PAFAH1B2 (Platelet activating factor acetylhydrolase 1b catalytic subunit 2) in Chlorocebus sabaeus

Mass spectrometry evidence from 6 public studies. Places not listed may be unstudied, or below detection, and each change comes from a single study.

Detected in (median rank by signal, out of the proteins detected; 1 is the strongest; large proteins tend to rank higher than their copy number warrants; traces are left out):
COS-7 cells	rank 700 of 7900 (1 study)
Vero E6 cells (Chlorocebus sabaeus with Severe acute respiratory syndrome coronavirus 2)	rank 1300 of 4300 (5 studies, 390 to 2400)
Vero E6 cells	rank 1600 of 5100 (2 studies, 1300 to 2000)